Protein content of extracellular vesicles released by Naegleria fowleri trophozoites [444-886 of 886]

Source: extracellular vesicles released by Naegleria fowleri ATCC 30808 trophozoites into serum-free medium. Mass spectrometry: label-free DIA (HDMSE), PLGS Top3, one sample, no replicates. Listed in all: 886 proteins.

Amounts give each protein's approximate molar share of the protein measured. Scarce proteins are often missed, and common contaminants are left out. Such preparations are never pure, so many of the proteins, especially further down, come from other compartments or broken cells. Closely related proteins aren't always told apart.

  FDP41_006655 – PCI domain-containing protein: 590 ppm
  FDP41_000814 – Uncharacterized protein: 590 ppm
  FDP41_011102 – Uncharacterized protein: 590 ppm
  FDP41_011974 – Ras-GAP domain-containing protein: 590 ppm
  FDP41_009398 – Peptidase S8/S53 domain-containing protein: 590 ppm
  FDP41_010323 – Beta-lactamase-related domain-containing protein: 580 ppm
  FDP41_011756 – Uncharacterized protein: 580 ppm
  FDP41_013122 – Uncharacterized protein: 580 ppm
  FDP41_007170 – Uncharacterized protein: 580 ppm
  FDP41_002700 – leishmanolysin: 580 ppm
  FDP41_004769 – leucine--tRNA ligase: 580 ppm
  FDP41_002562 – Uncharacterized protein: 580 ppm
  FDP41_012819 – PLD phosphodiesterase domain-containing protein: 570 ppm
  FDP41_000207 – PhoPQ-activated pathogenicity-related protein: 570 ppm
  FDP41_004419 – Peptidase M20 dimerisation domain-containing protein: 570 ppm
  FDP41_009308 – Uncharacterized protein: 570 ppm
  FDP41_000344 – Uncharacterized protein: 570 ppm
  FDP41_011223 – NEDD8-activating enzyme E1 regulatory subunit: 570 ppm
  FDP41_011527 – Defective in cullin neddylation protein: 570 ppm
  FDP41_001054 – Cullin family profile domain-containing protein: 570 ppm
  FDP41_007804 – Rho-GAP domain-containing protein: 570 ppm
  FDP41_008657 – 26S proteasome regulatory subunit RPN1: 560 ppm
  FDP41_012160 – Arrestin C-terminal-like domain-containing protein: 560 ppm
  FDP41_011550 – BTB domain-containing protein: 560 ppm
  FDP41_005126 – Proteasome subunit beta: 560 ppm
  FDP41_013409 – ADF-H domain-containing protein: 560 ppm
  FDP41_001556 – STI1 domain-containing protein: 560 ppm
  FDP41_002463 – 40S ribosomal protein S23: 560 ppm
  FDP41_011419 – Protein kinase domain-containing protein: 560 ppm
  FDP41_003422 – TROVE domain-containing protein: 560 ppm
  FDP41_003107 – Peptidase S1 domain-containing protein: 550 ppm
  FDP41_000583 – DUF2207 domain-containing protein: 550 ppm
  FDP41_009901 – PCI domain-containing protein: 550 ppm
  FDP41_004526 – Uncharacterized protein: 550 ppm
  FDP41_000771 – PCI domain-containing protein: 550 ppm
  FDP41_009724 – NAC-A/B domain-containing protein: 550 ppm
  FDP41_012758 – WH2 domain-containing protein: 540 ppm
  FDP41_008241 – glycerophosphodiester phosphodiesterase: 540 ppm
  FDP41_005238 – PCI domain-containing protein: 540 ppm
  FDP41_006399 – Uncharacterized protein: 540 ppm
  FDP41_003818 – 5'-nucleotidase: 540 ppm
  FDP41_012615 – dUTPase-like domain-containing protein: 540 ppm
  FDP41_010067 – Uncharacterized protein: 540 ppm
  FDP41_010336 – Cytochrome P450: 540 ppm
  FDP41_004161 – Uncharacterized protein: 540 ppm
  FDP41_007937 – Uncharacterized protein: 540 ppm
  FDP41_008091 – Peptidase C39-like domain-containing protein: 540 ppm
  FDP41_001702 – Solute-binding protein family 3/N-terminal domain-containing protein: 530 ppm
  FDP41_010459 – PH domain-containing protein: 530 ppm
  FDP41_007081 – Ammonium transporter AmtB-like domain-containing protein: 530 ppm
  FDP41_005968 – Glutamate dehydrogenase: 530 ppm
  FDP41_000899 – Cystathionine beta-synthase: 520 ppm
  FDP41_010565 – VWFA domain-containing protein: 520 ppm
  FDP41_005274 – Uncharacterized protein: 520 ppm
  FDP41_008311 – Proteasome subunit beta: 520 ppm
  FDP41_012768 – Calponin-homology (CH) domain-containing protein: 520 ppm
  FDP41_001083 – PCI domain-containing protein: 520 ppm
  FDP41_013690 – histidine--tRNA ligase: 520 ppm
  FDP41_005366 – 60S ribosomal protein L36: 520 ppm
  FDP41_007268 – O-methyltransferase: 520 ppm
  FDP41_009264 – Beta-hexosaminidase: 520 ppm
  FDP41_009078 – Phospholipase B-like: 510 ppm
  FDP41_005266 – Uncharacterized protein: 510 ppm
  FDP41_002768 – aspartyl aminopeptidase: 510 ppm
  FDP41_008312 – PCI domain-containing protein: 510 ppm
  FDP41_000744 – Glycosyl hydrolase family 30 TIM-barrel domain-containing protein: 510 ppm
  FDP41_004245 – Nascent polypeptide-associated complex subunit beta: 510 ppm
  FDP41_004583 – Wntless-like transmembrane domain-containing protein: 500 ppm
  FDP41_003803 – Uncharacterized protein: 500 ppm
  FDP41_009315 – Uncharacterized protein: 500 ppm
  FDP41_005160 – Uncharacterized protein: 500 ppm
  FDP41_002073 – ABC transporter domain-containing protein: 500 ppm
  FDP41_011401 – EF-hand domain-containing protein: 500 ppm
  FDP41_011951 – FERM domain-containing protein: 500 ppm
  FDP41_001685 – Cullin family profile domain-containing protein: 490 ppm
  FDP41_009688 – Non-specific serine/threonine protein kinase: 490 ppm
  FDP41_003056 – C2 NT-type domain-containing protein: 490 ppm
  FDP41_011260 – Proteasome subunit alpha type: 490 ppm
  FDP41_004544 – Peptidase S9 prolyl oligopeptidase catalytic domain-containing protein: 490 ppm
  FDP41_003172 – glutamate--tRNA ligase: 490 ppm
  FDP41_002264 – Delta(24(24(1)))-sterol reductase: 490 ppm
  FDP41_003908 – EF-hand domain-containing protein: 490 ppm
  FDP41_010534 – Carboxypeptidase: 480 ppm
  FDP41_003993 – AP-2 complex subunit alpha: 480 ppm
  FDP41_010086 – DUF4442 domain-containing protein: 480 ppm
  FDP41_001518 – Aquaporin: 480 ppm
  FDP41_002848 – phenylalanine--tRNA ligase: 480 ppm
  FDP41_011818 – Uncharacterized protein: 480 ppm
  FDP41_001036 – Proteasome subunit beta: 480 ppm
  FDP41_007475 – AAA+ ATPase domain-containing protein: 480 ppm
  FDP41_002754 – Glucosidase II subunit alpha: 470 ppm
  FDP41_000833 – Uncharacterized protein: 470 ppm
  FDP41_000319 – 6-phosphogluconate dehydrogenase_ decarboxylating: 470 ppm
  FDP41_010703 – NAD-dependent epimerase/dehydratase domain-containing protein: 470 ppm
  FDP41_000589 – Uncharacterized protein: 470 ppm
  FDP41_003019 – KOW domain-containing protein: 460 ppm
  FDP41_004828 – V-type proton ATPase subunit C: 460 ppm
  FDP41_008359 – DJ-1/PfpI domain-containing protein: 460 ppm
  FDP41_000359 – COP9 signalosome complex subunit 2: 460 ppm
  FDP41_004275 – non-specific serine/threonine protein kinase: 460 ppm
  FDP41_008836 – Uncharacterized protein: 460 ppm
  FDP41_008960 – ATP-dependent protease subunit HslV: 450 ppm
  FDP41_009535 – Carboxypeptidase: 450 ppm
  FDP41_009718 – Dihydrolipoamide acetyltransferase component of pyruvate dehydrogenase complex: 450 ppm
  FDP41_005325 – VWFA domain-containing protein: 450 ppm
  FDP41_003954 – Peptidase S53 domain-containing protein: 450 ppm
  FDP41_013011 – Secretory carrier membrane protein: 440 ppm
  FDP41_005903 – E1 ubiquitin-activating enzyme: 440 ppm
  FDP41_002391 – Probable eukaryotic initiation factor 4A: 440 ppm
  FDP41_006092 – Protein kinase domain-containing protein: 440 ppm
  FDP41_000184 – 7(1) septoil knot domain-containing protein: 440 ppm
  FDP41_004021 – UDP-glucuronate decarboxylase: 440 ppm
  FDP41_000229 – EGF-like domain-containing protein: 440 ppm
  FDP41_011015 – Metallo-beta-lactamase domain-containing protein: 440 ppm
  FDP41_012833 – Beta-adaptin appendage C-terminal subdomain domain-containing protein: 430 ppm
  FDP41_006706 – t-SNARE coiled-coil homology domain-containing protein: 430 ppm
  FDP41_007326 – F-box domain-containing protein: 430 ppm
  FDP41_011361 – 14-3-3 domain-containing protein: 430 ppm
  FDP41_002604 – Actin-related protein 2/3 complex subunit 5: 430 ppm
  FDP41_006961 – nucleoside-diphosphate kinase: 430 ppm
  FDP41_001930 – Uncharacterized protein: 430 ppm
  FDP41_006872 – Glycoside hydrolase family 65 central catalytic domain-containing protein: 420 ppm
  FDP41_001928 – AAA+ ATPase domain-containing protein: 420 ppm
  FDP41_012734 – Metal-dependent phosphohydrolase: 420 ppm
  FDP41_009904 – Uncharacterized protein: 420 ppm
  FDP41_009744 – ribose-phosphate diphosphokinase: 420 ppm
  FDP41_001926 – Serine hydroxymethyltransferase: 410 ppm
  FDP41_006016 – non-specific serine/threonine protein kinase: 410 ppm
  FDP41_000172 – 40S ribosomal protein S26: 410 ppm
  FDP41_013546 – DNA/RNA-binding protein Alba-like domain-containing protein: 410 ppm
  FDP41_012261 – AAA+ ATPase domain-containing protein: 410 ppm
  FDP41_006206 – DUF4476 domain-containing protein: 410 ppm
  FDP41_001864 – Glycoside hydrolase family 38 central domain-containing protein: 400 ppm
  FDP41_012318 – ACB domain-containing protein: 400 ppm
  FDP41_006410 – Cache domain-containing protein: 400 ppm
  FDP41_011100 – Protein kinase domain-containing protein: 400 ppm
  FDP41_007088 – Uncharacterized protein: 400 ppm
  FDP41_006605 – 60S acidic ribosomal protein P1: 400 ppm
  FDP41_002524 – Beta-glucosidase: 400 ppm
  FDP41_003591 – Globin-sensor domain-containing protein: 400 ppm
  FDP41_003554 – Uncharacterized protein: 400 ppm
  FDP41_009355 – G protein gamma domain-containing protein: 400 ppm
  FDP41_009664 – Wntless-like transmembrane domain-containing protein: 400 ppm
  FDP41_009000 – SH3 domain-containing protein: 390 ppm
  FDP41_002085 – COP9 signalosome complex subunit 8: 390 ppm
  FDP41_008329 – Calcineurin-like phosphoesterase domain-containing protein: 390 ppm
  FDP41_011312 – CBS domain-containing protein: 390 ppm
  FDP41_006209 – VWFA domain-containing protein: 390 ppm
  FDP41_010036 – MPN domain-containing protein: 390 ppm
  FDP41_007799 – Thiaminase I-like N-terminal domain-containing protein: 380 ppm
  FDP41_007440 – Phosphoribulokinase/uridine kinase domain-containing protein: 380 ppm
  FDP41_007109 – Rieske domain-containing protein: 380 ppm
  FDP41_006837 – Serine carboxypeptidase S28 family protein: 380 ppm
  FDP41_008557 – Syntaxin-PMa: 380 ppm
  FDP41_000220 – CSC1/OSCA1-like cytosolic domain-containing protein: 380 ppm
  FDP41_000843 – Uncharacterized protein: 380 ppm
  FDP41_005966 – ABC transporter family G domain-containing protein: 370 ppm
  FDP41_011552 – Autophagy-related protein 3: 370 ppm
  FDP41_002177 – Rho-GAP domain-containing protein: 370 ppm
  FDP41_011380 – Mitochondrial phosphate carrier protein: 370 ppm
  FDP41_001975 – EGF-like domain-containing protein: 370 ppm
  FDP41_003771 – Uncharacterized protein: 370 ppm
  FDP41_002509 – 60S acidic ribosomal protein P2: 370 ppm
  FDP41_001355 – adenine phosphoribosyltransferase: 370 ppm
  FDP41_013377 – Glucose-6-phosphate isomerase: 370 ppm
  FDP41_000588 – Transmembrane 9 superfamily member: 360 ppm
  FDP41_002910 – Uncharacterized protein: 360 ppm
  FDP41_002790 – PX domain-containing protein: 360 ppm
  FDP41_001363 – VWFA domain-containing protein: 360 ppm
  FDP41_000493 – WH2 domain-containing protein: 360 ppm
  FDP41_009259 – Thioredoxin domain-containing protein: 360 ppm
  FDP41_011331 – Protein EFR3: 350 ppm
  FDP41_003827 – SUEL-type lectin domain-containing protein: 350 ppm
  FDP41_010843 – Uncharacterized protein: 350 ppm
  FDP41_009947 – Formate/nitrite transporter: 350 ppm
  FDP41_001449 – Malic enzyme: 350 ppm
  FDP41_003228 – AAA+ ATPase domain-containing protein: 350 ppm
  FDP41_011240 – Peptidase S33 tripeptidyl aminopeptidase-like C-terminal domain-containing protein: 350 ppm
  FDP41_010732 – Pherophorin domain-containing protein: 350 ppm
  FDP41_007256 – Cytochrome b5 heme-binding domain-containing protein: 350 ppm
  FDP41_004051 – UBC core domain-containing protein: 340 ppm
  FDP41_012548 – CCT-theta: 340 ppm
  FDP41_007230 – Uncharacterized protein: 340 ppm
  FDP41_010610 – phenylalanine--tRNA ligase: 340 ppm
  FDP41_010831 – RRM domain-containing protein: 340 ppm
  FDP41_002415 – CCR4-NOT transcription complex subunit 11: 340 ppm
  FDP41_002330 – Glucosidase II subunit alpha: 340 ppm
  FDP41_002459 – Uncharacterized protein: 340 ppm
  FDP41_010613 – NAD-dependent epimerase/dehydratase domain-containing protein: 330 ppm
  FDP41_006084 – Uncharacterized protein: 330 ppm
  FDP41_012983 – Peptidase M20 dimerisation domain-containing protein: 330 ppm
  FDP41_001112 – Large ribosomal subunit protein uL15/eL18 domain-containing protein: 330 ppm
  FDP41_010771 – MIF4G domain-containing protein: 330 ppm
  FDP41_007959 – Conditioned medium factor: 330 ppm
  FDP41_002797 – Citrate synthase: 330 ppm
  FDP41_011232 – V-type proton ATPase subunit H: 330 ppm
  FDP41_009055 – CRAL-TRIO domain-containing protein: 330 ppm
  FDP41_006556 – Alpha-mannosidase: 330 ppm
  FDP41_001301 – C2 domain-containing protein: 320 ppm
  FDP41_008004 – Calreticulin: 320 ppm
  FDP41_005452 – thioredoxin-disulfide reductase: 320 ppm
  FDP41_000177 – Peptidase S8/S53 domain-containing protein: 320 ppm
  FDP41_005993 – Acireductone dioxygenase: 320 ppm
  FDP41_004485 – Band 7 domain-containing protein: 320 ppm
  FDP41_005133 – SHOCT domain-containing protein: 320 ppm
  FDP41_013232 – tRNA-binding domain-containing protein: 320 ppm
  FDP41_006695 – Activating signal cointegrator 1 complex subunit 3: 320 ppm
  FDP41_000511 – EF-hand domain-containing protein: 320 ppm
  FDP41_012896 – Uncharacterized protein: 320 ppm
  FDP41_011023 – Uncharacterized protein: 320 ppm
  FDP41_004123 – Acetyl-CoA hydrolase: 310 ppm
  FDP41_004380 – EF-hand domain-containing protein: 310 ppm
  FDP41_006198 – Ribosomal protein eL8/eL30/eS12/Gadd45 domain-containing protein: 310 ppm
  FDP41_005778 – Uncharacterized protein: 310 ppm
  FDP41_008394 – NEDD8-activating enzyme E1 catalytic subunit: 310 ppm
  FDP41_004516 – Transmembrane 9 superfamily member: 310 ppm
  FDP41_008965 – VWFA domain-containing protein: 310 ppm
  FDP41_008931 – Glycosyl hydrolase family 13 catalytic domain-containing protein: 300 ppm
  FDP41_012385 – Beta-lactamase-related domain-containing protein: 300 ppm
  FDP41_012010 – Uncharacterized protein: 300 ppm
  FDP41_004562 – Glycoside hydrolase family 5 domain-containing protein: 300 ppm
  FDP41_004902 – SHOCT domain-containing protein: 300 ppm
  FDP41_006850 – Superoxide dismutase: 290 ppm
  FDP41_002909 – Uncharacterized protein: 290 ppm
  FDP41_011121 – Endo-beta-1,2-glucanase SGL domain-containing protein: 290 ppm
  FDP41_007798 – transketolase: 290 ppm
  FDP41_009807 – Uncharacterized protein: 290 ppm
  FDP41_006161 – ABC transmembrane type-1 domain-containing protein: 290 ppm
  FDP41_002367 – Uncharacterized protein: 290 ppm
  FDP41_005408 – Uncharacterized protein: 290 ppm
  FDP41_011041 – Kazal-like domain-containing protein: 290 ppm
  FDP41_008383 – Amino acid transporter transmembrane domain-containing protein: 290 ppm
  FDP41_009253 – Uncharacterized protein: 280 ppm
  FDP41_012760 – Kazal-like domain-containing protein: 280 ppm
  FDP41_001914 – RanBD1 domain-containing protein: 280 ppm
  FDP41_004005 – Uncharacterized protein: 280 ppm
  FDP41_006319 – D-lactate dehydrogenase (cytochrome): 280 ppm
  FDP41_012494 – threonine--tRNA ligase: 280 ppm
  FDP41_009274 – Cytosol aminopeptidase domain-containing protein: 280 ppm
  FDP41_011069 – Peptidyl-prolyl cis-trans isomerase: 280 ppm
  FDP41_000320 – Glucose-6-phosphate 1-dehydrogenase: 280 ppm
  FDP41_011688 – Uncharacterized protein: 280 ppm
  FDP41_012466 – Phospholipase B-like: 280 ppm
  FDP41_007532 – Uncharacterized protein: 280 ppm
  FDP41_002325 – Peptidase S53 domain-containing protein: 270 ppm
  FDP41_000989 – Glycosyl hydrolase family 30 TIM-barrel domain-containing protein: 270 ppm
  FDP41_008977 – Protein kinase domain-containing protein: 270 ppm
  FDP41_000143 – PABS domain-containing protein: 270 ppm
  FDP41_010812 – GOLD domain-containing protein: 270 ppm
  FDP41_009352 – Dolichyl-diphosphooligosaccharide--protein glycosyltransferase subunit 1: 270 ppm
  FDP41_005397 – AAA+ ATPase domain-containing protein: 270 ppm
  FDP41_005994 – Calpain catalytic domain-containing protein: 270 ppm
  FDP41_010644 – Ras-GAP domain-containing protein: 270 ppm
  FDP41_012149 – Nuclear transport factor 2: 260 ppm
  FDP41_006855 – Uncharacterized protein: 260 ppm
  FDP41_005421 – RBR-type E3 ubiquitin transferase: 260 ppm
  FDP41_002824 – F-box domain-containing protein: 260 ppm
  FDP41_011869 – glutamine--tRNA ligase: 260 ppm
  FDP41_009506 – methylmalonate-semialdehyde dehydrogenase (CoA acylating): 260 ppm
  FDP41_010531 – Small ribosomal subunit protein uS7 domain-containing protein: 260 ppm
  FDP41_007731 – T-complex protein 1 subunit gamma: 260 ppm
  FDP41_007638 – GDP-mannose 4_6-dehydratase: 260 ppm
  FDP41_007949 – UV excision repair protein RAD23: 260 ppm
  FDP41_004941 – Ubiquitin-like domain-containing protein: 260 ppm
  FDP41_005108 – Importin N-terminal domain-containing protein: 260 ppm
  FDP41_005329 – Alanine--tRNA ligase: 260 ppm
  FDP41_002354 – Serine/threonine-protein phosphatase: 250 ppm
  FDP41_002333 – EXPERA domain-containing protein: 250 ppm
  FDP41_012314 – CRAL-TRIO domain-containing protein: 250 ppm
  FDP41_001022 – V-type proton ATPase subunit D: 250 ppm
  FDP41_008704 – Alpha/beta hydrolase fold-3 domain-containing protein: 250 ppm
  FDP41_000873 – ABC transporter domain-containing protein: 240 ppm
  FDP41_005145 – Oxysterol-binding protein: 240 ppm
  FDP41_012943 – Beta-lactamase-related domain-containing protein: 240 ppm
  FDP41_008581 – PNPLA domain-containing protein: 240 ppm
  FDP41_001356 – Peptidase S33 tripeptidyl aminopeptidase-like C-terminal domain-containing protein: 240 ppm
  FDP41_000192 – Charged multivesicular body protein 6: 240 ppm
  FDP41_005459 – GAT domain-containing protein: 230 ppm
  FDP41_003403 – PhoPQ-activated pathogenicity-related protein: 230 ppm
  FDP41_005495 – FG-GAP repeat-containing protein: 230 ppm
  FDP41_008967 – Uncharacterized protein: 230 ppm
  FDP41_002233 – Uncharacterized protein: 230 ppm
  FDP41_007260 – Obg-like ATPase 1: 230 ppm
  FDP41_012068 – Uncharacterized protein: 230 ppm
  FDP41_004745 – Heat shock protein 70: 230 ppm
  FDP41_013526 – Uncharacterized protein: 230 ppm
  FDP41_002759 – Hyaluronan/mRNA-binding protein domain-containing protein: 230 ppm
  FDP41_012885 – small monomeric GTPase: 220 ppm
  FDP41_002487 – Defective in cullin neddylation protein: 220 ppm
  FDP41_012146 – GST N-terminal domain-containing protein: 220 ppm
  FDP41_002150 – Maleylacetoacetate isomerase: 220 ppm
  FDP41_007132 – VIT domain-containing protein: 220 ppm
  FDP41_001868 – 60S ribosomal protein L32: 220 ppm
  FDP41_011705 – Calponin-homology (CH) domain-containing protein: 220 ppm
  FDP41_005284 – Protein tyrosine phosphatase PRL-1: 220 ppm
  FDP41_000422 – Acid ceramidase N-terminal domain-containing protein: 220 ppm
  FDP41_010208 – Peptidase M60 domain-containing protein: 220 ppm
  FDP41_009641 – EF-hand domain-containing protein: 210 ppm
  FDP41_012801 – Rho-GAP domain-containing protein: 210 ppm
  FDP41_007871 – Uncharacterized protein: 210 ppm
  FDP41_011976 – CENP-V/GFA domain-containing protein: 210 ppm
  FDP41_008927 – Uncharacterized protein: 210 ppm
  FDP41_011379 – Peptidase M24 domain-containing protein: 210 ppm
  FDP41_008669 – Peptidase C45 hydrolase domain-containing protein: 210 ppm
  FDP41_002747 – ADF-H domain-containing protein: 210 ppm
  FDP41_000951 – GDP-L-fucose synthase: 210 ppm
  FDP41_001835 – T-complex protein 1 subunit zeta: 200 ppm
  FDP41_006324 – VWFA domain-containing protein: 200 ppm
  FDP41_000628 – UBX domain-containing protein: 200 ppm
  FDP41_011996 – Gelsolin-like domain-containing protein: 200 ppm
  FDP41_006110 – Uncharacterized protein: 200 ppm
  FDP41_006614 – Aldehyde dehydrogenase domain-containing protein: 200 ppm
  FDP41_007610 – superoxide dismutase: 200 ppm
  FDP41_002544 – protein-synthesizing GTPase: 200 ppm
  FDP41_004169 – G-protein coupled receptors family 1 profile domain-containing protein: 200 ppm
  FDP41_001966 – Dihydrolipoyl dehydrogenase: 190 ppm
  FDP41_008317 – RGS domain-containing protein: 190 ppm
  FDP41_004243 – ABC3 transporter permease protein domain-containing protein: 190 ppm
  FDP41_005573 – Peptidase S8/S53 domain-containing protein: 190 ppm
  FDP41_000461 – Glycosyltransferase 61 catalytic domain-containing protein: 190 ppm
  FDP41_006491 – Cytochrome c domain-containing protein: 190 ppm
  FDP41_012277 – Amine oxidase domain-containing protein: 190 ppm
  FDP41_012595 – BTB domain-containing protein: 190 ppm
  FDP41_002833 – Uncharacterized protein: 190 ppm
  FDP41_010279 – Uncharacterized protein: 180 ppm
  FDP41_006455 – Polyadenylate-binding protein: 180 ppm
  FDP41_008371 – urocanate hydratase: 180 ppm
  FDP41_008528 – CBS domain-containing protein: 180 ppm
  FDP41_004178 – V-SNARE coiled-coil homology domain-containing protein: 180 ppm
  FDP41_006244 – fructose-bisphosphatase: 180 ppm
  FDP41_012477 – Uncharacterized protein: 180 ppm
  FDP41_002994 – EF-hand domain-containing protein: 180 ppm
  FDP41_002757 – Complex III subunit 9: 180 ppm
  FDP41_009311 – Calponin-homology (CH) domain-containing protein: 180 ppm
  FDP41_004239 – Uncharacterized protein: 180 ppm
  FDP41_007877 – CCT-beta: 180 ppm
  FDP41_011506 – Enoyl-[acyl-carrier-protein] reductase_ mitochondrial: 180 ppm
  FDP41_006772 – Serine/threonine-protein phosphatase 4 regulatory subunit 3-like central domain-containing protein: 180 ppm
  FDP41_007716 – Uncharacterized protein: 180 ppm
  FDP41_001039 – Actin: 180 ppm
  FDP41_000250 – Oxysterol-binding protein: 170 ppm
  FDP41_009354 – Uncharacterized protein: 170 ppm
  FDP41_000981 – Uncharacterized protein: 170 ppm
  FDP41_011665 – MHD domain-containing protein: 170 ppm
  FDP41_001037 – Methanethiol oxidase: 170 ppm
  FDP41_010574 – NADP-dependent oxidoreductase domain-containing protein: 170 ppm
  FDP41_002871 – NmrA-like domain-containing protein: 170 ppm
  FDP41_003073 – EF-hand domain-containing protein: 170 ppm
  FDP41_007885 – BAR domain-containing protein: 170 ppm
  FDP41_008522 – VWFA domain-containing protein: 170 ppm
  FDP41_000593 – Uncharacterized protein: 170 ppm
  FDP41_003093 – W2 domain-containing protein: 170 ppm
  FDP41_007361 – Anoctamin transmembrane domain-containing protein: 170 ppm
  FDP41_005550 – Uncharacterized protein: 170 ppm
  FDP41_006757 – Uncharacterized protein: 160 ppm
  FDP41_002203 – C2 domain-containing protein: 160 ppm
  FDP41_003964 – Uncharacterized protein: 160 ppm
  FDP41_001089 – 3-hydroxyanthranilate 3_4-dioxygenase: 160 ppm
  FDP41_012152 – AMP-dependent synthetase/ligase domain-containing protein: 160 ppm
  FDP41_010042 – Saposin B-type domain-containing protein: 160 ppm
  FDP41_010258 – EF-hand domain-containing protein: 160 ppm
  FDP41_010783 – Uncharacterized protein: 150 ppm
  FDP41_010823 – UEV domain-containing protein: 150 ppm
  FDP41_003453 – Hypoxanthine phosphoribosyltransferase: 150 ppm
  FDP41_013195 – Uncharacterized protein: 150 ppm
  FDP41_001609 – Major facilitator superfamily (MFS) profile domain-containing protein: 150 ppm
  FDP41_002911 – Uncharacterized protein: 150 ppm
  FDP41_011007 – COMM domain-containing protein 3: 150 ppm
  FDP41_006960 – Uncharacterized protein: 150 ppm
  FDP41_006964 – Importin subunit alpha: 150 ppm
  FDP41_000380 – 60S ribosomal protein L23: 150 ppm
  FDP41_008719 – Dipeptidyl peptidase 3: 150 ppm
  FDP41_000729 – Uncharacterized protein: 150 ppm
  FDP41_010116 – Acetyl-CoA carboxylase: 150 ppm
  FDP41_002529 – Peptidase S8/S53 domain-containing protein: 140 ppm
  FDP41_003418 – Nucleoside phosphorylase domain-containing protein: 140 ppm
  FDP41_009291 – TOG domain-containing protein: 140 ppm
  FDP41_003738 – Heat shock protein 70: 140 ppm
  FDP41_012608 – VWFA domain-containing protein: 140 ppm
  FDP41_006271 – VPS37 C-terminal domain-containing protein: 140 ppm
  FDP41_013649 – Phosphoglycerate dehydrogenase: 140 ppm
  FDP41_008916 – PX domain-containing protein: 140 ppm
  FDP41_007683 – S1 motif domain-containing protein: 140 ppm
  FDP41_001862 – ABC transporter domain-containing protein: 140 ppm
  FDP41_004733 – Activator of Hsp90 ATPase AHSA1-like N-terminal domain-containing protein: 140 ppm
  FDP41_013016 – Uncharacterized protein: 140 ppm
  FDP41_006629 – AMP-dependent synthetase/ligase domain-containing protein: 140 ppm
  FDP41_004713 – isoleucine--tRNA ligase: 130 ppm
  FDP41_010986 – GST N-terminal domain-containing protein: 130 ppm
  FDP41_010620 – Glutathione synthetase: 130 ppm
  FDP41_006303 – Metallo-beta-lactamase domain-containing protein: 130 ppm
  FDP41_000492 – Penicillin amidase: 130 ppm
  FDP41_010860 – PPPDE domain-containing protein: 130 ppm
  FDP41_005174 – Uncharacterized protein: 120 ppm
  FDP41_012642 – non-specific serine/threonine protein kinase: 120 ppm
  FDP41_006216 – EF-hand domain-containing protein: 120 ppm
  FDP41_007809 – NYN domain-containing protein: 120 ppm
  FDP41_013202 – FG-GAP repeat protein: 120 ppm
  FDP41_010026 – Ras-related protein Rab-10: 120 ppm
  FDP41_001497 – Rho-GAP domain-containing protein: 120 ppm
  FDP41_012227 – Sugar phosphate transporter domain-containing protein: 120 ppm
  FDP41_001889 – tryptophan--tRNA ligase: 110 ppm
  FDP41_006712 – asparagine synthase (glutamine-hydrolyzing): 110 ppm
  FDP41_010356 – Peptidyl-prolyl cis-trans isomerase: 110 ppm
  FDP41_010604 – PrcB C-terminal domain-containing protein: 110 ppm
  FDP41_006631 – Ubiquitin-like domain-containing protein: 110 ppm
  FDP41_002313 – ethanolamine-phosphate cytidylyltransferase: 110 ppm
  FDP41_010784 – Peptide-methionine (R)-S-oxide reductase: 110 ppm
  FDP41_004561 – Succinate--CoA ligase: 100 ppm
  FDP41_005946 – guanylate kinase: 100 ppm
  FDP41_011752 – START domain-containing protein: 100 ppm
  FDP41_006532 – Gamma carbonic anhydrase: 100 ppm
  FDP41_009045 – Uncharacterized protein: 100 ppm
  FDP41_011539 – Vacuolar protein sorting-associated protein 35: 100 ppm
  FDP41_002661 – C2 domain-containing protein: 100 ppm
  FDP41_005918 – 60S acidic ribosomal protein P1: 97 ppm
  FDP41_004565 – isopentenyl-diphosphate Delta-isomerase: 96 ppm
  FDP41_004325 – Trafficking protein particle complex subunit: 94 ppm
  FDP41_005491 – Diphosphomevalonate decarboxylase: 93 ppm
  FDP41_013521 – VIT domain-containing protein: 91 ppm
  FDP41_000392 – Saccharopine dehydrogenase: 89 ppm
  FDP41_012218 – COMM domain-containing protein: 88 ppm
  FDP41_002237 – Adenylosuccinate synthetase: 85 ppm
  FDP41_013329 – Beta-lactamase-related domain-containing protein: 85 ppm
  FDP41_003599 – Non-haem dioxygenase N-terminal domain-containing protein: 84 ppm
  FDP41_007833 – Thiamine phosphate synthase/TenI domain-containing protein: 84 ppm
  FDP41_012310 – arginine--tRNA ligase: 84 ppm
  FDP41_006348 – Uncharacterized protein: 83 ppm
  FDP41_001501 – C2 domain-containing protein: 82 ppm
  FDP41_006999 – Uncharacterized protein: 81 ppm
  FDP41_008767 – non-specific serine/threonine protein kinase: 80 ppm
  FDP41_009119 – Uncharacterized protein: 79 ppm
  FDP41_006736 – Uncharacterized protein: 73 ppm
  FDP41_005189 – V-type proton ATPase subunit F: 73 ppm
  FDP41_010730 – Gamma-soluble NSF attachment protein: 69 ppm
  FDP41_013570 – SH3 domain-containing protein: 63 ppm
  FDP41_007382 – DH domain-containing protein: 62 ppm
  FDP41_006200 – DUF4476 domain-containing protein: 57 ppm
  FDP41_001718 – Ubiquitin-like domain-containing protein: 54 ppm
  FDP41_008621 – Uncharacterized protein: 53 ppm
  FDP41_012905 – Prefoldin subunit 5: 50 ppm
  FDP41_009182 – Guanylate cyclase domain-containing protein: 26 ppm
  FDP41_005705 – Uncharacterized protein: 25 ppm